Title: Zymomonas mobilis ZMO1327 (Phosphocarrier, HPr family)

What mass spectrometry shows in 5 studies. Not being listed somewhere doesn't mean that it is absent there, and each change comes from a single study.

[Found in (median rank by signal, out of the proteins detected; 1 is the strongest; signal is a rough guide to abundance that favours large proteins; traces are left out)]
* cultured cells — no. 880 of 1600 (4 studies, 770 to 1000)

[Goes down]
* cellobiose-adapted growth vs glucose growth, in cell pellets of Zymomonas mobilis ZM4 expressing Caulobacter crescentus glycosyl hydrolase GH3: 1.7-fold (n=3)
* 0.8 M ethanol vs untreated minimal medium, in Zymomonas mobilis ZM4 cultures grown anaerobically: 1.5-fold (n=3)